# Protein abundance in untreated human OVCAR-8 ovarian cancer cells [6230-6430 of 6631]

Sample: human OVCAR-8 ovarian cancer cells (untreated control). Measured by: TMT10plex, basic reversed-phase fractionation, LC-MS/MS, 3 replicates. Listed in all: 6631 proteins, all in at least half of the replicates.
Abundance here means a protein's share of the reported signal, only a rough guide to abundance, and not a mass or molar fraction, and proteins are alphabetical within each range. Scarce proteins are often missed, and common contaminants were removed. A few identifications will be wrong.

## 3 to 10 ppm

| gene name | accession | protein name |
| --- | --- | --- |
| ACOT13 | Q9NPJ3 | Acyl-coenzyme A thioesterase 13 |
| AGPAT2 | O15120 | 1-acyl-sn-glycerol-3-phosphate acyltransferase beta |
| ALKBH7 | Q9BT30 | Alpha-ketoglutarate-dependent dioxygenase alkB homolog 7, mitochondrial |
| ANKIB1 | Q9P2G1 | Ankyrin repeat and IBR domain-containing protein 1 |
| ANKRD12 | Q6UB98 | Ankyrin repeat domain-containing protein 12 |
| ANKRD30A | Q9BXX3 | Ankyrin repeat domain-containing protein 30A |
| ANTXR2 | P58335 | Anthrax toxin receptor 2 |
| ARHGAP21 | Q5T5U3 | Rho GTPase-activating protein 21 |
| ARMC10 | Q8N2F6 | Armadillo repeat-containing protein 10 |
| ARRDC1 | Q8N5I2 | Arrestin domain-containing protein 1 |
| ATG9A | Q7Z3C6 | Autophagy-related protein 9A |
| ATP6V0D2 | Q8N8Y2 | V-type proton ATPase subunit d 2 |
| ATXN1L | P0C7T5 | Ataxin-1-like |
| BAP1 | Q92560 | Ubiquitin carboxyl-terminal hydrolase BAP1 |
| BCL9 | O00512 | B-cell CLL/lymphoma 9 protein |
| BECN1 | Q14457 | Beclin-1 |
| BEGAIN | Q9BUH8 | Brain-enriched guanylate kinase-associated protein |
| BNIP3 | Q12983 | BCL2/adenovirus E1B 19 kDa protein-interacting protein 3 |
| BPHL | Q86WA6 | Serine hydrolase BPHL |
| BRI3BP | Q8WY22 | BRI3-binding protein |
| BRWD1 | Q9NSI6 | Bromodomain and WD repeat-containing protein 1 |
| C19orf25 | Q9UFG5 | UPF0449 protein C19orf25 |
| CACNA1A | O00555 | Voltage-dependent P/Q-type calcium channel subunit alpha-1A |
| CAV2 | P51636 | Caveolin-2 |
| CCDC167 | Q9P0B6 | Coiled-coil domain-containing protein 167 |
| CCDC8 | Q9H0W5 | Coiled-coil domain-containing protein 8 |
| CCPG1 | Q9ULG6 | Cell cycle progression protein 1 |
| CDC42BPG | Q6DT37 | Serine/threonine-protein kinase MRCK gamma |
| CDR2 | Q01850 | Cerebellar degeneration-related protein 2 |
| CENPK | Q9BS16 | Centromere protein K |
| CEP104 | O60308 | Centrosomal protein of 104 kDa |
| CERS4 | Q9HA82 | Ceramide synthase 4 |
| CFAP418 | Q96NL8 | Cilia- and flagella-associated protein 418 |
| CKS1B | P61024 | Cyclin-dependent kinases regulatory subunit 1 |
| CLMN | Q96JQ2 | Calmin |
| COA1 | Q9GZY4 | Cytochrome c oxidase assembly factor 1 homolog |
| CRACD | Q6ZU35 | Capping protein-inhibiting regulator of actin dynamics |
| CRTC1 | Q6UUV9 | CREB-regulated transcription coactivator 1 |
| DALRD3 | Q5D0E6 | DALR anticodon-binding domain-containing protein 3 |
| DCAF11 | Q8TEB1 | DDB1- and CUL4-associated factor 11 |
| DDHD1 | Q8NEL9 | Phospholipase DDHD1 |
| DENND10/DENND10P1 | Q8TCE6 | DENN domain-containing protein 10 |
| DEPDC1B | Q8WUY9 | DEP domain-containing protein 1B |
| DIPK2A | Q8NDZ4 | Divergent protein kinase domain 2A |
| DNASE2 | O00115 | Deoxyribonuclease-2-alpha |
| DNLZ | Q5SXM8 | DNL-type zinc finger protein |
| DOLPP1 | Q86YN1 | Dolichyldiphosphatase 1 |
| DOP1B | Q9Y3R5 | Protein DOP1B |
| DPH1 | Q9BZG8 | 2-(3-amino-3-carboxypropyl)histidine synthase subunit 1 |
| DPH6 | Q7L8W6 | Diphthine--ammonia ligase |
| DPM3 | Q9P2X0 | Dolichol-phosphate mannosyltransferase subunit 3 |
| DTX2 | Q86UW9 | Probable E3 ubiquitin-protein ligase DTX2 |
| DVL3 | Q92997 | Segment polarity protein dishevelled homolog DVL-3 |
| EFNA5 | P52803 | Ephrin-A5 |
| EIF4EBP1 | Q13541 | Eukaryotic translation initiation factor 4E-binding protein 1 |
| ERC2 | O15083 | ERC protein 2 |
| ERCC5 | P28715 | DNA excision repair protein ERCC-5 |
| ERGIC2 | Q96RQ1 | Endoplasmic reticulum-Golgi intermediate compartment protein 2 |
| ERICH5 | Q6P6B1 | Glutamate-rich protein 5 |
| FAM171A2 | A8MVW0 | Protein FAM171A2 |
| FAM20B | O75063 | Glycosaminoglycan xylosylkinase |
| FBXL12 | Q9NXK8 | F-box/LRR-repeat protein 12 |
| FBXO11 | Q86XK2 | F-box only protein 11 |
| FBXW5 | Q969U6 | F-box/WD repeat-containing protein 5 |
| FGFR1OP2 | Q9NVK5 | FGFR1 oncogene partner 2 |
| FILIP1L | Q4L180 | Filamin A-interacting protein 1-like |
| FIRRM | Q9NSG2 | FIGNL1-interacting regulator of recombination and mitosis |
| FOLR1 | P15328 | Folate receptor alpha |
| FUCA1 | P04066 | Tissue alpha-L-fucosidase |
| GABARAPL1 | Q9H0R8 | Gamma-aminobutyric acid receptor-associated protein-like 1 |
| GALNT7 | Q86SF2 | N-acetylgalactosaminyltransferase 7 |
| GFPT2 | O94808 | Glutamine--fructose-6-phosphate aminotransferase [isomerizing] 2 |
| GJA1 | P17302 | Gap junction alpha-1 protein |
| GMIP | Q9P107 | GEM-interacting protein |
| GPR107 | Q5VW38 | Protein GPR107 |
| GPR108 | Q9NPR9 | Protein GPR108 |
| GSTA5 | Q7RTV2 | Glutathione S-transferase A5 |
| GTPBP6 | O43824 | Putative GTP-binding protein 6 |
| H2AC21 | Q8IUE6 | Histone H2A type 2-B |
| HAL | P42357 | Histidine ammonia-lyase |
| HECW1 | Q76N89 | E3 ubiquitin-protein ligase HECW1 |
| ICE2 | Q659A1 | Little elongation complex subunit 2 |
| IER3IP1 | Q9Y5U9 | Immediate early response 3-interacting protein 1 |
| IMPDH1 | P20839 | Inosine-5'-monophosphate dehydrogenase 1 |
| INTU | Q9ULD6 | Protein inturned |
| INVS | Q9Y283 | Inversin |
| IQGAP2 | Q13576 | Ras GTPase-activating-like protein IQGAP2 |
| IQSEC3 | Q9UPP2 | IQ motif and SEC7 domain-containing protein 3 |
| IREB2 | P48200 | Iron-responsive element-binding protein 2 |
| ITGA4 | P13612 | Integrin alpha-4 |
| KANSL2 | Q9H9L4 | KAT8 regulatory NSL complex subunit 2 |
| KCNN3 | Q9UGI6 | Small conductance calcium-activated potassium channel protein 3 |
| KCTD17 | Q8N5Z5 | BTB/POZ domain-containing protein KCTD17 |
| KDM1B | Q8NB78 | Lysine-specific histone demethylase 2 |
| KDM3A | Q9Y4C1 | Lysine-specific demethylase 3A |
| KDM4A | O75164 | Lysine-specific demethylase 4A |
| KIFAP3 | Q92845 | Kinesin-associated protein 3 |
| KLHDC10 | Q6PID8 | Kelch domain-containing protein 10 |
| LIMS4/LIMS3 | P0CW20 | LIM and senescent cell antigen-like-containing domain protein 4 |
| LRP10 | Q7Z4F1 | Low-density lipoprotein receptor-related protein 10 |
| LTBR | P36941 | Tumor necrosis factor receptor superfamily member 3 |
| LYPLAL1 | Q5VWZ2 | Lysophospholipase-like protein 1 |
| MALT1 | Q9UDY8 | Mucosa-associated lymphoid tissue lymphoma translocation protein 1 |
| MAP4K2 | Q12851 | Mitogen-activated protein kinase kinase kinase kinase 2 |
| MAP4K3 | Q8IVH8 | Mitogen-activated protein kinase kinase kinase kinase 3 |
| MCRS1 | Q96EZ8 | Microspherule protein 1 |
| MED11 | Q9P086 | Mediator of RNA polymerase II transcription subunit 11 |
| MED7 | O43513 | Mediator of RNA polymerase II transcription subunit 7 |
| METTL15/METTL15P1 | A6NJ78 | 12S rRNA N(4)-cytidine methyltransferase METTL15 |
| MGAT5 | Q09328 | Alpha-1,6-mannosylglycoprotein 6-beta-N-acetylglucosaminyltransferase A |
| Mgu | P10746 | Uroporphyrinogen-III synthase |
| MKRN1 | Q9UHC7 | E3 ubiquitin-protein ligase makorin-1 |
| MRPL14 | Q6P1L8 | Large ribosomal subunit protein uL14m |
| MSI1 | O43347 | RNA-binding protein Musashi homolog 1 |
| MZT2A | Q6P582 | Mitotic-spindle organizing protein 2A |
| NAXD | Q8IW45 | ATP-dependent (S)-NAD(P)H-hydrate dehydratase |
| NCOA7 | Q8NI08 | Nuclear receptor coactivator 7 |
| NECTIN3 | Q9NQS3 | Nectin-3 |
| NID1 | P14543 | Nidogen-1 |
| PARVB | Q9HBI1 | Beta-parvin |
| PBX3 | P40426 | Pre-B-cell leukemia transcription factor 3 |
| PCNX3 | Q9H6A9 | Pecanex-like protein 3 |
| PDE7A | Q13946 | High affinity 3',5'-cyclic-AMP phosphodiesterase 7A |
| PDZD8 | Q8NEN9 | PDZ domain-containing protein 8 |
| PEAK1 | Q9H792 | Inactive tyrosine-protein kinase PEAK1 |
| PHF12 | Q96QT6 | PHD finger protein 12 |
| PI4KB | Q9UBF8 | Phosphatidylinositol 4-kinase beta |
| PIAS4 | Q8N2W9 | E3 SUMO-protein ligase PIAS4 |
| PIK3CD | O00329 | Phosphatidylinositol 4,5-bisphosphate 3-kinase catalytic subunit delta isoform |
| PKNOX1/PKNOX2 | P55347 | Homeobox protein PKNOX1 |
| PLEKHG5 | O94827 | Pleckstrin homology domain-containing family G member 5 |
| PPFIA3 | O75145 | Liprin-alpha-3 |
| PPIP5K1 | Q6PFW1 | Inositol hexakisphosphate and diphosphoinositol-pentakisphosphate kinase 1 |
| PPP1R14C | Q8TAE6 | Protein phosphatase 1 regulatory subunit 14C |
| PPP2R3A | Q06190 | Serine/threonine-protein phosphatase 2A regulatory subunit B'' subunit alpha |
| PRXL2C | Q7RTV5 | Peroxiredoxin-like 2C |
| PTOV1 | Q86YD1 | Prostate tumor-overexpressed gene 1 protein |
| RAB33B | Q9H082 | Ras-related protein Rab-33B |
| RAD54L | Q92698 | DNA repair and recombination protein RAD54-like |
| RADIL | Q96JH8 | Ras-associating and dilute domain-containing protein |
| RASA4B/RASA4 | C9J798 | Ras GTPase-activating protein 4B |
| RASSF2 | P50749 | Ras association domain-containing protein 2 |
| RASSF7 | Q02833 | Ras association domain-containing protein 7 |
| RBL1 | P28749 | Retinoblastoma-like protein 1 |
| RBM4B | Q9BQ04 | RNA-binding protein 4B |
| RC3H2 | Q9HBD1 | Roquin-2 |
| RELB | Q01201 | Transcription factor RelB |
| REPIN1 | Q9BWE0 | DNA-binding protein REPIN1 |
| RERE | Q9P2R6 | Arginine-glutamic acid dipeptide repeats protein |
| REST/ZNF26 | Q13127 | RE1-silencing transcription factor |
| RMI2 | Q96E14 | RecQ-mediated genome instability protein 2 |
| RNF31 | Q96EP0 | E3 ubiquitin-protein ligase RNF31 |
| RSBN1L | Q6PCB5 | Lysine-specific demethylase RSBN1L |
| RUNDC1 | Q96C34 | RUN domain-containing protein 1 |
| RUNX1T1 | Q06455 | Protein CBFA2T1 |
| SCAP | Q12770 | Sterol regulatory element-binding protein cleavage-activating protein |
| SCAPER | Q9BY12 | S phase cyclin A-associated protein in the endoplasmic reticulum |
| SCRN3 | Q0VDG4 | Secernin-3 |
| SDHC | Q99643 | Succinate dehydrogenase cytochrome b560 subunit, mitochondrial |
| SELENON | Q9NZV5 | Selenoprotein N |
| SGO2 | Q562F6 | Shugoshin 2 |
| SLC12A6 | Q9UHW9 | Solute carrier family 12 member 6 |
| SLC17A5 | Q9NRA2 | Sialin |
| SLC1A4 | P43007 | Neutral amino acid transporter A |
| SLC25A40 | Q8TBP6 | Mitochondrial glutathione transporter SLC25A40 |
| SLC35F6 | Q8N357 | Solute carrier family 35 member F6 |
| SLC5A6 | Q9Y289 | Sodium-dependent multivitamin transporter |
| SLC6A15 | Q9H2J7 | Sodium-dependent neutral amino acid transporter B(0)AT2 |
| SMG5 | Q9UPR3 | Nonsense-mediated mRNA decay factor SMG5 |
| SNX18 | Q96RF0 | Sorting nexin-18 |
| SNX29 | Q8TEQ0 | Sorting nexin-29 |
| SOX30 | O94993 | Transcription factor SOX-30 |
| SRR | Q9GZT4 | Serine racemase |
| SRSF8 | Q9BRL6 | Serine/arginine-rich splicing factor 8 |
| SSH1 | Q8WYL5 | Protein phosphatase Slingshot homolog 1 |
| SSH3 | Q8TE77 | Protein phosphatase Slingshot homolog 3 |
| SVIL | O95425 | Supervillin |
| TCF4 | P15884 | Transcription factor 4 |
| THTPA | Q9BU02 | Thiamine-triphosphatase |
| TK2 | O00142 | Thymidine kinase 2, mitochondrial |
| TMEM11 | P17152 | Transmembrane protein 11, mitochondrial |
| TMEM237 | Q96Q45 | Transmembrane protein 237 |
| TMEM63A | O94886 | Mechanosensitive cation channel TMEM63A |
| TOGARAM1 | Q9Y4F4 | TOG array regulator of axonemal microtubules protein 1 |
| TPCN1 | Q9ULQ1 | Two pore channel protein 1 |
| TRAPPC2/TRAPPC2B | P0DI81 | Trafficking protein particle complex subunit 2 |
| TRMT12 | Q53H54 | tRNA wybutosine-synthesizing protein 2 homolog |
| TRPS1 | Q9UHF7 | Zinc finger transcription factor Trps1 |
| TUBGCP4 | Q9UGJ1 | Gamma-tubulin complex component 4 |
| TYK2 | P29597 | Non-receptor tyrosine-protein kinase TYK2 |
| UAP1L1 | Q3KQV9 | UDP-N-acetylhexosamine pyrophosphorylase-like protein 1 |
| UBN2 | Q6ZU65 | Ubinuclein-2 |
| URM1 | Q9BTM9 | Ubiquitin-related modifier 1 |
| USP46/USP12 | P62068 | Ubiquitin carboxyl-terminal hydrolase 46 |
| VHL | P40337 | von Hippel-Lindau disease tumor suppressor |
| WDR89 | Q96FK6 | WD repeat-containing protein 89 |
| WNT5B/WNT5A/WNT2B | Q9H1J7 | Protein Wnt-5b |
| ZBTB9 | Q96C00 | Zinc finger and BTB domain-containing protein 9 |
| ZMIZ2 | Q8NF64 | Zinc finger MIZ domain-containing protein 2 |
| ZNF263 | O14978 | Zinc finger protein 263 |
| ZNF507 | Q8TCN5 | Zinc finger protein 507 |